## NAT10 RNA cytidine acetyltransferase in Candida albicans

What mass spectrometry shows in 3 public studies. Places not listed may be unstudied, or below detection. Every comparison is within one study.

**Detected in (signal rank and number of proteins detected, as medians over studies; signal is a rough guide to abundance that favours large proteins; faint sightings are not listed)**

- cultured cells; #670 of 3800 (2 studies, 380 to 960)
- bone marrow-derived macrophages (Mus musculus with Candida albicans); #3100 of 9300 (1 study)

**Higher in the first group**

- Spider medium vs YNB minimal medium — Candida albicans SC5314 cells — 2.3-fold (n=4)